**Protein content of Cupriavidus metallidurans CH34 cells held in mineral water without copper for 5 hours (rows 1–415 of 2075)**

Cupriavidus metallidurans CH34 is a soil bacterium widely used as a model for heavy-metal resistance, with many resistance genes carried on two megaplasmids. Here, cells grown in gluconate minimal medium were transferred to mineral water and incubated for 5 hours without added copper. These cells are the untreated reference for a study of the copper-induced viable-but-nonculturable state, and whole-cell protein extracts were analysed by label-free LC-MS/MS.

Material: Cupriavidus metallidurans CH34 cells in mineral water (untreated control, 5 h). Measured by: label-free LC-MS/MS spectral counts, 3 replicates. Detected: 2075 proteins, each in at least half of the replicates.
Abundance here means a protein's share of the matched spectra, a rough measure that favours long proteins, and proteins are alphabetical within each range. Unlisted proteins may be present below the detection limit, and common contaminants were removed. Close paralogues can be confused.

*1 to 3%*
- Rmet_3234 – Outer membrane protein (Porin) [Q1LIC0]

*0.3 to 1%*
- aceE – Pyruvate dehydrogenase E1 component [Q1LP44]
- acnA2 – Aconitate hydratase [Q1LKF7]
- acxA – Acetone carboxylase beta subunit [Q1LFV4]
- acxB – Acetone carboxylase alpha subunit (Or Hydantoinase B/oxoprolinase) [Q1LFV3]
- asdA – Aminotransferase [Q1LLW3]
- atpA – ATP synthase subunit alpha [Q1LHK8]
- atpD – ATP synthase subunit beta [Q1LHL0]
- bug – Extra-cytoplasmic Solute Receptor protein [Q1LR19]
- cbbL – Ribulose bisphosphate carboxylase large chain [Q1LN92]
- dnaK – Chaperone protein DnaK [O33522]
- fusA1 – Elongation factor G 1 [Q1LI29]
- gadB – Glutamate decarboxylase [Q1LMI1]
- gltA – Citrate synthase [Q1LKG8]
- gltB – Glutamate synthase, large subunit [Q1LI91]
- gltI – Glutamate and aspartate transporter subunit periplasmic-binding component of ABC superfamily [Q1LRE1]
- groEL – Chaperonin GroEL [Q1LQS4]
- guaB – Inosine-5'-monophosphate dehydrogenase [Q1LND2]
- hoxG – HoxG hydrogenase 1, large subunit Uptake hydrogenase large subunit (Hydrogenlyase) (Membrane-bound hydrogenase large subunit) (Belongs to CMGI-2) [Q1LNU4]
- hoxH – NAD-reducing hydrogenase hoxS subunit beta [Q1LN68]
- icdA – Isocitrate dehydrogenase [Q1LGX5]
- infB – Translation initiation factor IF-2 [Q1LLR6]
- livK1 – Leucine/isoleucine/valine transporter subunit, periplasmic-binding component of ABC superfamily [Q1LKG9]
- livK2 – ABC-type transporter, periplasmic component: HAAT family [Q1LJD6]
- maeB – NADP-dependent fused malic enzyme oxidoreductase phosphotransacetylase [Q1LQ12]
- maeB1 – Fused malic enzyme oxidoreductase phosphotransacetylase [Q1LIV8]
- mdh – Malate dehydrogenase [Q1LKG0]
- nuoG – NADH-quinone oxidoreductase [Q1LPV7]
- ompA – Outer membrane protein or related peptidoglycan-associated (Lipo)protein [Q1LQH8]
- ompP – Putative outer membrane pore protein (Gram-negative type) [Q1LDT0]
- phaA – Acetyl-CoA acetyltransferase (Acetoacetyl-CoA thiolase) [Q1LNN6]
- phaB – Acetoacetyl-CoA reductase [Q1LNN5]
- phoA1 – Alkaline phosphatase [Q1LFX5]
- phoA2 – Alkaline phosphatase [Q1LFX4]
- plcN – Phospholipase C [Q1LFL7]
- pnp – Polyribonucleotide nucleotidyltransferase [Q1LPW7]
- pstS – Phosphate-binding protein PstS [Q1LLB2]
- ptxB – Phosphite transport system-binding protein ptxB [Q1LJ09]
- Rmet_0421 – Ysc84 domain-containing protein [Q1LRB9]
- Rmet_0564 – DUF3141 domain-containing protein [Q1LQX6]
- Rmet_3518 – ABC-type transporter, periplasmic component [Q1LHI6]
- rpoB – DNA-directed RNA polymerase subunit beta [Q1LI20]
- rpoC – DNA-directed RNA polymerase subunit beta' [Q1LI21]
- sdhA – Succinate dehydrogenase flavoprotein subunit [Q1LKG5]
- sucA – Oxoglutarate dehydrogenase (succinyl-transferring) [Q1LLP7]
- sucC – Succinate--CoA ligase [Q1LR71]
- tig – Trigger factor [Q1LM61]
- tuf1 – Elongation factor Tu [Q1LI13]
- yeaG – Putative serine protein kinase [Q1LGF4]

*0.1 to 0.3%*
- accC – Biotin carboxylase [Q1LIT9]
- aceA – Isocitrase [Q1LE27]
- aceB – Malate synthase [Q1LNK3]
- aceF – Acetyltransferase component of pyruvate dehydrogenase complex [Q1LP43]
- acnA1 – Aconitate hydratase [Q1LN08]
- acnB – Aconitate hydratase B [Q1LCH1]
- acrF – Efflux pump membrane transporter [Q1LMP3]
- acsA – Acetyl-coenzyme A synthetase [Q1LL27]
- ahcY – Adenosylhomocysteinase [Q1LS20]
- ahpC – Alkyl hydroperoxide reductase C [Q1LLZ7]
- alaS – Alanine--tRNA ligase [Q1LQ59]
- aldB – Aldehyde dehydrogenase 2 (ACDH-II) [Q1LCY9]
- ansB – Periplasmic L-asparaginase II [Q1LN10]
- aptA – Beta-alanine-pyruvate aminotransferase [Q1LRY5]
- argB – Acetylglutamate kinase [Q1LS50]
- argC1 – N-acetyl-gamma-glutamyl-phosphate reductase [Q1LS42]
- argD – Acetylornithine aminotransferase [Q1LJE1]
- argG – Argininosuccinate synthase [Q1LAP1]
- argH – Argininosuccinate lyase [Q1LJQ2]
- argJ – Arginine biosynthesis bifunctional protein ArgJ [Q1LIN7]
- asd – Aspartate-semialdehyde dehydrogenase [Q1LKH8]
- aslA – Arylsulfatase-like enzyme [Q1LC51]
- aspS – Aspartate--tRNA(Asp/Asn) ligase [Q1LRG2]
- atoB – Acetyl-CoA acetyltransferase [Q1LS84]
- bcsB – Cyclic di-GMP-binding protein [Q1LL47]
- bdhA – D-beta-hydroxybutyrate dehydrogenase [Q1LP84]
- betB – Betaine-aldehyde dehydrogenase [Q1LN16]
- bfr – Bacterioferritin [Q1LRU2]
- bktB – Acetyl-CoA acetyltransferase [Q1LNN1]
- carB – Carbamoyl-phosphate synthase large chain [Q1LLA4]
- cbbA3 – Fructose-1,6-bisphosphate aldolase [Q1LR37]
- cbbG2 – Glyceraldehyde-3-phosphate dehydrogenase [Q1LJ24]
- cbbO – Rubisco activation protein [Q1LN95]
- cbbQ – Rubisco activation protein [Q1LN94]
- cbbS – Ribulose 1,5-bisphosphate carboxylase/oxygenase, RuBisCO (Type I) small subunit (CbbS) [Q1LN93]
- cbbT2 – Transketolase [Q1LJ23]
- clpB – Chaperone protein ClpB [Q1LLY8]
- coxB – Cytochrome c oxidase subunit 2 [Q1LRS9]
- coxL – Putative carbon-monoxide dehydrogenase, large subunt [Q1LRH6]
- cpdB – 2':3'-cyclic-nucleotide 2'-phosphodiesterase [Q1LQW8]
- ctpA – C-terminal processing peptidase [Q1LRU0]
- dac – Serine-type D-Ala-D-Ala carboxypeptidase [Q1LRW5]
- dapA – 4-hydroxy-tetrahydrodipicolinate synthase [Q1LPH2]
- dapD – 2,3,4,5-tetrahydropyridine-2,6-dicarboxylate N-succinyltransferase [Q1LNH0]
- dksA – RNA polymerase-binding transcription factor DksA [Q1LS64]
- dnaN – Beta sliding clamp [Q1LSI8]
- dsbA – Thiol:disulfide interchange protein [Q1LS92]
- eno1 – Enolase 1 [Q1LPI5]
- etfA – Electron transfer flavoprotein subunit alpha (Alpha-ETF) (Electron transfer flavoprotein large subunit) (ETFLS) [Q1LQF2]
- etfB – Electron transfer flavoprotein subunit beta [Q1LBU8]
- etfD – Electron transfer flavoprotein-ubiquinone oxidoreductase [Q1LP94]
- fabF – 3-oxoacyl-[acyl-carrier-protein] synthase 2 [Q1LKM3]
- fabI – Enoyl-[acyl-carrier-protein] reductase [Q1LLF0]
- fadB – 3-hydroxyacyl-CoA dehydrogenase [Q1LM92]
- ftsH – ATP-dependent zinc metalloprotease FtsH [Q1LLA9]
- fumA – Fumarate hydratase class I [Q1LL24]
- fusA2 – Elongation factor G 2 [Q1LAN7]
- gabD – Succinate-semialdehyde dehydrogenase [Q1LG97]
- galU – UTP--glucose-1-phosphate uridylyltransferase [Q1LK18]
- gatA – Glutamyl-tRNA(Gln) amidotransferase subunit A [Q1LSE1]
- gdhA – Glutamate dehydrogenase [Q1LRE2]
- gdhB – Glutamate dehydrogenase [Q1LP59]
- ggt – Glutathione hydrolase proenzyme [Q1LPS0]
- glmS – Glutamine--fructose-6-phosphate aminotransferase [isomerizing] [Q1LS03]
- glnA – Glutamine synthetase [Q1LLN5]
- gltD – Glutamate synthase, 4Fe-4S protein, small subunit [Q1LI92]
- glyA – Serine hydroxymethyltransferase [Q1LJX3]
- gshA – Glutamate-cysteine ligase [Q1LRU8]
- gshB – Glutathione synthetase [Q1LRU7]
- guaA – GMP synthase [glutamine-hydrolyzing] [Q1LND0]
- gyrA – DNA gyrase subunit A [Q1LQH7]
- gyrB – DNA gyrase subunit B [Q1LSI7]
- hemL – Glutamate-1-semialdehyde 2,1-aminomutase [Q1LQM3]
- hflC – Protein HflC [Q1LLJ9]
- hflK – Protein HflK [Q1LLJ8]
- hoxF – NAD-reducing hydrogenase diaphorase moiety large subunit [Q1LN71]
- hoxI – Cyclic nucleotide-binding domain (CNMP-BD) protein [Q1LN66]
- hoxU – NAD-reducing hydrogenase diaphorase moiety small subunit [Q1LN70]
- hoxY – NAD-reducing hydrogenase hoxS delta subunit [Q1LN69]
- hslU – ATP-dependent protease ATPase subunit HslU [Q1LS58]
- htpG – Chaperone protein HtpG [Q1LKE3]
- hupB – Histone-like bacterial DNA-binding protein [Q1LE15]
- hypB2 – GTP hydrolase involved in nickel liganding into hydrogenases [Q1LN57]
- hypE2 – Carbamoyl phosphate phosphatase, hydrogenase 3 maturation protein [Q1LN53]
- ileS – Isoleucine--tRNA ligase [Q1LJB8]
- ilvC – Ketol-acid reductoisomerase (NADP(+)) [Q1LPX7]
- ilvI – Acetolactate synthase [Q1LPX9]
- iorB – Isoquinoline 1-oxidoreductase subunit beta [Q1LQU5]
- katA – Catalase [Q1LBL8]
- katG – Catalase-peroxidase [Q1LC96]
- ldcC – Arginine/lysine/ornithine decarboxylase [Q1LJP9]
- leuA – 2-isopropylmalate synthase [Q1LPX2]
- leuB – 3-isopropylmalate dehydrogenase [Q1LKH7]
- leuS – Leucine--tRNA ligase [Q1LJ30]
- lon – Lon protease [Q1LM64]
- lpdA – Dihydrolipoyl dehydrogenase [Q1LP41]
- metE – 5-methyltetrahydropteroyltriglutamate--homocysteine methyltransferase [Q1LEK0]
- metG – Methionine--tRNA ligase [Q1LJN4]
- metK – S-adenosylmethionine synthase [Q1LS34]
- metY – O-acetylhomoserine/O-acetylserine sulfhydrylase [Q1LEF8]
- mmsA – Methylmalonate-semialdehyde dehydrogenase [Q1LRY4]
- mreB – Cell shape-determining protein MreB [Q1LSD9]
- mrp – Iron-sulfur cluster carrier protein [Q1LJN6]
- mucD – Periplasmic serine endoprotease DegP-like [Q1LKM7]
- napA – Periplasmic nitrate reductase [Q1LFZ5]
- nrdA – Ribonucleoside-diphosphate reductase [Q1LIR6]
- nuoD – NADH-quinone oxidoreductase subunit D [Q1LPW0]
- nuoF – NADH-quinone oxidoreductase subunit F [Q1LPV8]
- nusA – Transcription termination/antitermination protein NusA [Q1LLR5]
- nusG – Transcription termination/antitermination protein NusG [Q1LI15]
- odhL – Dihydrolipoyl dehydrogenase [Q1LLP9]
- pal – Peptidoglycan-associated protein [Q1LJX9]
- pepA – Probable cytosol aminopeptidase [Q1LJJ6]
- pepN – Aminopeptidase N [Q1LQ14]
- pepP – Proline aminopeptidase P II [Q1LRA8]
- pgk2 – Phosphoglycerate kinase [Q1LR39]
- phaC1 – Poly(3-hydroxybutyrate) polymerase [Q1LNN7]
- phaP – Phasin (PHA-granule associated protein) [Q1LP40]
- phcQ – Response regulaotr, CheY family belongs to the phcBSRQ operon that regulates phcA [Q1LJ54]
- pheT – Phenylalanine--tRNA ligase beta subunit [Q1LP75]
- phnD – Phosphonate/organophosphate ester transporter subunit periplasmic binding component of ABC superfamily [Q1LQB6]
- phoD – Phosphodiesterase/alkaline phosphatase D [Q1LK66]
- pilQ – Pili assembly protein PilQ [Q1LI86]
- pntAa – NAD(P) transhydrogenase (Alpha subunit part 1) oxidoreductase protein [Q1LJ40]
- ppc – Phosphoenolpyruvate carboxylase [Q1LJQ3]
- ppiA – Peptidyl-prolyl cis-trans isomerase [Q1LPF7]
- ppiB – Peptidyl-prolyl cis-trans isomerase [Q1LPF8]
- ppiD – Peptidyl-prolyl cis-trans isomerase [Q1LM65]
- pps – Phosphoenolpyruvate synthase [Q1LNE0]
- prlC – Oligopeptidase A [Q1LP49]
- proS – Proline--tRNA ligase [Q1LIQ4]
- prpC – Citrate synthase [Q1LN07]
- prs – Ribose-phosphate pyrophosphokinase [Q1LRQ1]
- purA – Adenylosuccinate synthetase [Q1LLK1]
- purB – Adenylosuccinate lyase [Q1LJ47]
- purC – Phosphoribosylaminoimidazole-succinocarboxamide synthase [Q1LR36]
- purF – Amidophosphoribosyltransferase [Q1LKI9]
- purH – Bifunctional purine biosynthesis protein PurH [Q1LRB3]
- purK – N5-carboxyaminoimidazole ribonucleotide synthase [Q1LR34]
- purL – Phosphoribosylformylglycinamidine synthase [Q1LM77]
- purM – Phosphoribosylformylglycinamidine cyclo-ligase [Q1LJ92]
- pykA1 – Pyruvate kinase [Q1LR38]
- pyrG – CTP synthase [Q1LPI8]
- qor – Quinone oxidoreductase, NADPH-dependent [Q1LRZ3]
- recA – Protein RecA [Q1LR74]
- rho – Transcription termination factor Rho [Q1LLG2]
- Rmet_0020 – Fumarylacetoacetate hydrolase family protein [Q1LSH0]
- Rmet_0279 – Probable 2-keto-4-pentenoate hydratase / 2-oxohepta-3-ene-1,7-dioic acid hydratase (Catechol pathway) oxidoreductase protein [Q1LRR1]
- Rmet_0282 – Peptidase M16-like protein (Zn-dependent peptidase) [Q1LRQ8]
- Rmet_0283 – Peptidase M16-like protein (Probable peptidase signal peptide protein) [Q1LRQ7]
- Rmet_0310 – Putative intracellular protease/amidase/DJ-1/PfpI family [Q1LRN0]
- Rmet_0422 – Copper-binding protein [Q1LRB8]
- Rmet_0690 – Putative amino-acid-binding periplasmic abc transporter protein [Q1LQK0]
- Rmet_0739 – Acyl-CoA dehydrogenase [Q1LQF1]
- Rmet_0794 – Uncharacterized ABC-type transport system, periplasmic component/surface lipoprotein [Q1LQ96]
- Rmet_0917 – Putative peptidoglycan binding protein containing LysM domain [Q1LPX3]
- Rmet_0924 – Zinc-binding dehydrogenase superfamily (Quinone oxidoreductase, NADPH dependent) [Q1LPW6]
- Rmet_0945 – Acyl-CoA dehydrogenase [Q1LPU5]
- Rmet_1069 – Putative lipoprotein [Q1LPH1]
- Rmet_1150 – TRAP dicarboxylate transporter, DctP subunit [Q1LP90]
- Rmet_1194 – Two component transcriptional regulator, LuxR family [Q1LP46]
- Rmet_1211 – Putative ABC transporter, periplasmic substrate-binding protein [Q1LP29]
- Rmet_1418 – Regulator RcnB of Ni and Co efflux [Q1LNH5]
- Rmet_1695 – DUF3300 domain-containing protein [Q1LMQ0]
- Rmet_1696 – DUF2950 domain-containing protein [Q1LMP9]
- Rmet_1705 – DUF5666 domain-containing protein [Q1LMP0]
- Rmet_1970 – PhoH family protein [Q1LLX7]
- Rmet_2116 – Metallopeptidase, M23B subfamily [Q1LLI1]
- Rmet_2470 – Type IV-pili assembly fimV-related transmembrane protein [Q1LKH9]
- Rmet_2496 – Putative extracellular solute-binding, family 5 ABC-type transporter protein [Q1LKF3]
- Rmet_2830 – AAA_23 domain-containing protein [Q1LJH3]
- Rmet_3281 – Lipoprotein (Secreted) [Q1LI73]
- Rmet_3488 – ABC-type transporter, periplasmic component (Branched-chain amino acid transport) [Q1LHL6]
- Rmet_3531 – Large extracellular alpha-helicalprotein [Q1LHH3]
- Rmet_3543 – TRAP-type mannitol/chloroaromatic compound transport system, periplasmic component [Q1LHG1]
- Rmet_3669 – 3-oxoadipyl-CoA thiolase [Q1LH35]
- Rmet_3826 – DUF839 domain-containing protein [Q1LGN0]
- Rmet_4131 – Alkyl hydroperoxide reductase C [Q1LFS8]
- Rmet_4528 – Nonspecific acid phosphatase napD-like protein [Q1LEN3]
- Rmet_4566 – DUF1254 domain-containing protein [Q1LEJ8]
- Rmet_4592 – Epimerase domain-containing protein [Q1LEH2]
- Rmet_4742 – Histone-like DNA-binding protein [Q1LE22]
- Rmet_5000 – DUF1254 domain-containing protein [Q1LDB4]
- Rmet_5311 – Isochorismatase hydrolase [Q1LCF6]
- Rmet_5313 – Amidohydro_3 domain-containing protein [Q1LCF4]
- Rmet_6162 – Transcriptional regulator XRE family [Q1LA05]
- rne – Ribonuclease E [Q1LKK9]
- rnr – Ribonuclease R [Q1LLK5]
- rplA – Large ribosomal subunit protein uL1 [Q1LI17]
- rplB – Large ribosomal subunit protein uL2 [Q1LI40]
- rplF – Large ribosomal subunit protein uL6 [Q1LI52]
- rplJ – Large ribosomal subunit protein uL10 [Q1LI18]
- rpoA – DNA-directed RNA polymerase subunit alpha [Q1LI63]
- rpoD1 – RNA polymerase sigma factor RpoD [Q1LK43]
- rpsA – 30S ribosomal protein S1 [Q1LQG8]
- rpsB – Small ribosomal subunit protein uS2 [Q1LNF8]
- rpsC – Small ribosomal subunit protein uS3 [Q1LI43]
- rpsD – Small ribosomal subunit protein uS4 [Q1LI62]
- rpsE – Small ribosomal subunit protein uS5 [Q1LI54]
- rpsG – Small ribosomal subunit protein uS7 [Q1LI28]
- sdhB – Succinate dehydrogenase iron-sulfur subunit [Q1LKG6]
- secA – Protein translocase subunit SecA [Q1LIN6]
- serS – Serine--tRNA ligase [Q1LQJ5]
- sodB – Superoxide dismutase [Q1LR01]
- sucB – Dihydrolipoyllysine-residue succinyltransferase component of 2-oxoglutarate dehydrogenase complex [Q1LLP8]
- sucD – Succinate--CoA ligase [Q1LR70]
- surA – Chaperone SurA [Q1LRA3]
- tctC – Periplasmic tricarboxylate binding receptor (TctC) [Q1LHF5]
- thrA – Homoserine dehydrogenase [Q1LLY1]
- thrC – Threonine synthase [Q1LLY2]
- tolB – Tol-Pal system protein TolB [Q1LJX8]
- topB – DNA topoisomerase [Q1LHD5]
- tpx – Thiol peroxidase [Q1LIT6]
- trxA – Thioredoxin [Q1LLG3]
- trxB – Thioredoxin reductase [Q1LQK6]
- tsf – Elongation factor Ts [Q1LNF7]
- tyrB – Aminotransferase [Q1LPM2]
- tyrS – Tyrosine--tRNA ligase [Q1LRC3]
- ugpB – Glycerol-3-phosphate transporter subunit periplasmic-binding component of ABC superfamily [Q1LLP2]
- valS – Valine--tRNA ligase [Q1LK19]
- yaeT – Outer membrane protein assembly factor BamA [Q1LNF0]
- ybjL – Putative transporter [Q1LLW2]
- yfgL – Outer membrane protein assembly factor BamB [Q1LLJ4]
- yhdH – Putative oxidoreductase, Zn-dependent and NAD(P)-binding protein [Q1LIG5]
- yjiA – Cobalamin synthesis protein, P47K (Putative GTPase) [Q1LS63]

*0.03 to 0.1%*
- ackA2 – Acetate kinase [Q1LQX8]
- acrA – Multidrug efflux system [Q1LHB6]
- acxC – Acetone carboxylase gamma subunit [Q1LFV2]
- adh – Alcohol dehydrogenase, zinc-binding [Q1LBH2]
- argE1 – Acetylornithine deacetylase [Q1LLZ1]
- aroC – Chorismate synthase [Q1LPA2]
- atoA – Acetyl-CoA:acetoacetyl-CoA transferase, beta subunit [Q1LP86]
- atoD – Acetyl-CoA:acetoacetyl-CoA transferase, alpha subunit [Q1LP87]
- atpC – ATP synthase epsilon chain [Q1LHL1]
- btuB – Outer membrane cobalamin receptor, TonB dependent(BtuB) [Q1LJL4]
- cbbI2 – Ribose-5-phosphate isomerase A [Q1LLK9]
- clpP – ATP-dependent Clp protease proteolytic subunit [Q1LM62]
- coaD – Phosphopantetheine adenylyltransferase [Q1LRQ5]
- cpsG – Phosphomannomutase [Q1LJT7]
- cysM – Cysteine synthase [Q1LQF9]
- dat – D-amino-acid transaminase, aminotransferase class IV ( D-alanine transaminase) [Q1LL48]
- dppA1b – Putative peptide transporter subunit: periplasmic-binding component of ABC superfamily [Q1LNI5]
- dpsA – DNA protection during starvation or oxydative stress transcription regulator protein Metalloregulation DNA-binding stress protein [Q1LJ63]
- edd – Phosphogluconate dehydratase [Q1LPJ5]
- fabG – 3-oxoacyl-[acyl-carrier-protein] reductase [Q1LKM1]
- fadD – Acyl-CoA synthetase (Long-chain-fatty-acid-CoA ligase) [Q1LIK6]
- fbp1 – Fructose-1,6-bisphosphatase class 1 1 [Q1LQ15]
- ftsA – Cell division protein FtsA [Q1LIN0]
- garR – Tartronate semialdehyde reductase [Q1LMW1]
- gatB – Aspartyl/glutamyl-tRNA(Asn/Gln) amidotransferase subunit B [Q1LSE4]
- glmM – Phosphoglucosamine mutase [Q1LLB1]
- glnS – Glutamine--tRNA ligase [Q1LQ72]
- gltL – Glutamate and aspartate transporter subunit ATP-binding component of ABC superfamily [Q1LRD8]
- glyS – Glycine--tRNA ligase beta subunit [Q1LR94]
- gpo – Glutathione peroxidase [Q1LJ69]
- groES – Co-chaperonin GroES [Q1LQS5]
- gstI – Glutathione S-transferase [Q1LPS3]
- hemB – Delta-aminolevulinic acid dehydratase [Q1LI68]
- hisA – 1-(5-phosphoribosyl)-5-[(5-phosphoribosylamino)methylideneamino] imidazole-4-carboxamide isomerase [Q1LIB1]
- hisC – Histidinol-phosphate aminotransferase [Q1LQH3]
- hisD – Histidinol dehydrogenase [Q1LIA6]
- hisS – Histidine--tRNA ligase [Q1LLJ2]
- hup – Histone-like DNA-binding protein (HU) [Q1LHG6]
- hypE1 – Carbamoyl phosphate phosphatase, hydrogenase 3 maturation protein (CMGI-2) [Q1LNW0]
- hypF2 – Carbamoyltransferase HypF [Q1LN56]
- icd – Isocitrate dehydrogenase [Q1LJA8]
- icmF – Fused isobutyryl-CoA mutase [Q1LRY0]
- ilvD – Dihydroxy-acid dehydratase [Q1LEH9]
- ilvE – Branched-chain-amino-acid aminotransferase [Q1LR47]
- ivd1 – Isovaleryl-CoA dehydrogenase [Q1LS87]
- kdsA – 2-dehydro-3-deoxyphosphooctonate aldolase [Q1LPI7]
- leuC – 3-isopropylmalate dehydratase large subunit [Q1LKH4]
- leuD – 3-isopropylmalate dehydratase small subunit [Q1LKH6]
- lpdA2 – Dihydrolipoyl dehydrogenase [Q1LFJ3]
- lysC – Aspartokinase [Q1LPF1]
- lysS – Lysine--tRNA ligase [Q1LPK6]
- metB – O-succinylhomoserine sulfhydrylase [Q1LKJ0]
- minD – Cell division inhibitor MinD [Q1LSF6]
- mocA – Aldo/keto oxidoreductase, NADP-binding [Q1LAP0]
- murA – UDP-N-acetylglucosamine 1-carboxyvinyltransferase [Q1LIA4]
- murC – UDP-N-acetylmuramate--L-alanine ligase [Q1LIM7]
- nimB – Heavy metal cation tricomponent efflux membrane fusion protein NimB (CzcB-like) [Q1LBD5]
- ohrB – Organic hydroperoxide resistance protein OhrB, 0smC family [Q1LH86]
- ompR – Two-component transcriptional regulator, winged helix family [Q1LM00]
- pckG – Phosphoenolpyruvate carboxykinase [Q1LHC7]
- petA – Ubiquinol-cytochrome c reductase iron-sulfur subunit [Q1LIC4]
- petC – Cytochrome c1 (Transmembrane protein) [Q1LIC6]
- phaZ1 – Intracellular poly(3-hydroxybutyrate) depolymerase [Q1LPM3]
- phcB – Enzyme required for production of the extracellular factor (EF) 3-hydroxypalmitic acid methyl ester (3-OH PAME) [Q1LJ51]
- pilT – PilT, Type IV pilus twitching motility protein [Q1LJ67]
- pilY1 – PilY1, Type IV fimbrial biogenesis protein (Signal peptide) [Q1LBC8]
- pmbA – Peptidase required for the maturation and secretion of the antibiotic peptide MccB17 [Q1LK79]
- ppk – Polyphosphate kinase [Q1LLB9]
- ppx – Exopolyphosphatase [Q1LLC0]
- pstB – Phosphate import ATP-binding protein PstB [Q1LLB5]
- ptb – Phosphate acetyltransferase (Phosphotransacetylase) [Q1LQX7]
- ptxD – Phosphonate dehydrogenase (NAD-dependent phosphite dehydrogenase) [Q1LJ11]
- pyrH – Uridylate kinase [Q1LNF6]
- pyrX – Dihydroorotase (DHOase) [Q1LJR4]
- rfbA – Glucose-1-phosphate thymidylyltransferase [Q1LJS0]
- ribBA – 3,4-dihydroxy-2-butanone 4-phosphate synthase [Q1LJW0]
- Rmet_0273 – Pirin family protein [Q1LRR7]
- Rmet_0356 – Glycoside hydrolase, family 15 [Q1LRI4]
- Rmet_0367 – Putative Fe-S oxidoreductase FAD/FMN-containing dehydrogenase oxidoreductase protein [Q1LRH3]
- Rmet_0385 – Acyl-CoA dehydrogenase [Q1LRF5]
- Rmet_0386 – 3-hydroxyacyl-CoA dehydrogenase [Q1LRF4]
- Rmet_0462 – Permease of the Major Facilitator Superfamily [Q1LR78]
- Rmet_0531 – Short-chain alcohol dehydrogenase/3-hydroxyacyl-CoA dehydrogenase [Q1LR09]
- Rmet_0904 – Glycosyltransferase, group 1 [Q1LPY6]
- Rmet_0944 – Acyl-CoA dehydrogenase [Q1LPU6]
- Rmet_0968 – Acyl-CoA dehydrogenase (ACAD) [Q1LPS2]
- Rmet_0986 – Putative ATPase, AAA family [Q1LPQ4]
- Rmet_1222 – Enoyl-CoA hydratase/isomerase [Q1LP18]
- Rmet_1685 – Putative HlyD family secretion protein [Q1LMR0]
- Rmet_1704 – Gly-zipper_YMGG domain-containing protein [Q1LMP1]
- Rmet_1862 – ABC-type transporter, periplasmic component: HAAT family [Q1LM85]
- Rmet_1863 – Acyl-CoA synthetase (AMP-forming)/AMP-acid ligase II [Q1LM84]
- Rmet_1868 – Peptidyl-prolyl cis-trans isomerase [Q1LM79]
- Rmet_1873 – Putative amidase [Q1LM74]
- Rmet_2021 – NADPH-dependent FMN reductase [Q1LLS6]
- Rmet_2122 – ABC-type transporter, periplasmic component [Q1LLH5]
- Rmet_2229 – ABC-type sugar transporter, periplasmic component, probable sugar binding [Q1LL68]
- Rmet_2281 – Heme-binding protein [Q1LL16]
- Rmet_2491 – Uncharacterized protein [Q1LKF8]
- Rmet_2513 – Aminotransferase family protein [Q1LKD6]
- Rmet_2622 – Putative carboxymethylenebutenolidase (Dienelactone hydrolase) [Q1LK27]
- Rmet_2654 – Alkyl hydroperoxide reductase C [Q1LJZ7]
- Rmet_2713 – Putative heat shock protein (HslJ-like) [Q1LJU0]
- Rmet_2724 – Aminotransferase (DegT/DnrJ/EryC1/StrS-family) [Q1LJS9]
- Rmet_2793 – Putative periplasmic or secreted protein [Q1LJL0]
- Rmet_3069 – Carbohydrate kinase, PfkB family [Q1LIT5]
- Rmet_3188 – Unassigned peptidase, M61 subfamily (Glycyl aminopeptidase) [Q1LIG6]
- Rmet_3219 – Carbohydrate-binding family V/XII [Q1LID5]
- Rmet_3321 – Dienelactone hydrolase (Carboxymethylenebutenolidase) [Q1LI33]
- Rmet_3570 – Transcriptional regulator, LysR family [Q1LHD4]
- Rmet_3590 – Multidrug/solvent efflux outer membrane protein, RND family [Q1LHB4]
- Rmet_4770 – Putative enzyme [Q1LDZ4]
- Rmet_4988 – Lipoprotein [Q1LDC6]
- Rmet_4999 – DUF1254 domain-containing protein [Q1LDB5]
- Rmet_5405 – DUF2092 domain-containing protein [Q1LC62]
- Rmet_5635 – Penicillin amidase (Peptidase S45) [Q1LBI2]
- Rmet_5989 – Cytochrome c, mono-and diheme variants [Q1LAH8]
- Rmet_6080 – Uncharacterized protein [Q1LA87]
- rplC – Large ribosomal subunit protein uL3 [Q1LI37]
- rplD – Large ribosomal subunit protein uL4 [Q1LI38]
- rplE – Large ribosomal subunit protein uL5 [Q1LI49]
- rplM – Large ribosomal subunit protein uL13 [Q1LRD0]
- rplX – Large ribosomal subunit protein uL24 [Q1LI48]
- rplY – Large ribosomal subunit protein bL25 [Q1LRQ2]
- rpsH – Small ribosomal subunit protein uS8 [Q1LI51]
- rraA – 4-hydroxy-4-methyl-2-oxoglutarate aldolase [Q1LNL1]
- rsfS – Ribosomal silencing factor RsfS [Q1LQA9]
- secB – Protein-export protein SecB [Q1LRT6]
- secD – Protein translocase subunit SecD [Q1LJ57]
- serA2 – D-3-phosphoglycerate dehydrogenase, NAD-binding [Q1LEM4]
- ssb1 – Single-stranded DNA-binding protein [Q1LRM5]
- sun1 – tRNA and rRNA cytosine-C5-methylase [Q1LJC6]
- thiC – Phosphomethylpyrimidine synthase [Q1LS28]
- tnp – Transposase ISRme5 (Copy d) [Q1LFQ7]
- uspA9 – Universal stress protein [Q1LF16]
- uvrA2 – Excinuclease ABC, A subunit (UvrA family protein) [Q1LEL2]
- ycdW – 2-ketoacid reductase [Q1LS72]
- yceI – Polyprenyl-pyrophosphate binding protein [Q1LJ50]
- yebK – Transcriptional regulator, RpiR family [Q1LPJ6]
- yggG – Peptidase M48, Ste24p [Q1LJF4]
- yidC – Membrane protein insertase YidC [Q1LH91]

Among the most abundant proteins are an outer membrane porin, the chaperone GroEL and elongation factors Tu and G, followed by a broad set of citric acid cycle enzymes (isocitrate dehydrogenase, oxoglutarate dehydrogenase, aconitase, citrate synthase, malate and succinate dehydrogenases). Enzymes of polyhydroxybutyrate synthesis (PhaA, PhaB) and of this organism's facultatively lithoautotrophic lifestyle, such as hydrogenase subunits and the RuBisCO large chain, also rank high. Many periplasmic substrate-binding proteins of ABC transporters are prominent, as expected for a Gram-negative bacterium. Values are each protein's share of total spectra, not absolute amounts.